Arabidopsis thaliana TMN6, Transmembrane 9 superfamily member 6

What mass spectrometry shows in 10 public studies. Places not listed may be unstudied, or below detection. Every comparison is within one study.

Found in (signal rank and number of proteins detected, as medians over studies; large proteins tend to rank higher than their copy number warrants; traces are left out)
- root — rank 1800 of 6600 (3 studies, 510 to 5600)
- mature pollen — rank 1600 of 3700 (1 study)
- seedling — rank 2000 of 4700 (3 studies, 1400 to 3200)
- shoot — rank 2400 of 5300 (2 studies, 2300 to 2400)

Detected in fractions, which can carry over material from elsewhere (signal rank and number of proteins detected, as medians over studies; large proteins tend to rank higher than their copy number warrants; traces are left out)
- root, plasma membrane — rank 1000 of 4800 (1 study)

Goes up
- rosettes of Arabidopsis thaliana Col-0 plants grown in 12 h light/12 h dark | 90 min twilight vs 0 min twilight in wild type | 1.9× (n=4)

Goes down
- roots of 15-day-old Arabidopsis thaliana seedlings | ctu2 mutant vs wild type | 1.5× (n=6)
- seeds of Arabidopsis thaliana accession Col-0 | imbibed (48 h) vs after-ripened seeds, monosomal fraction | 5.1× (n=3)
- seeds of Arabidopsis thaliana accession Cvi-0 | imbibed (48 h) vs after-ripened seeds, monosomal fraction | 7.9× (n=3)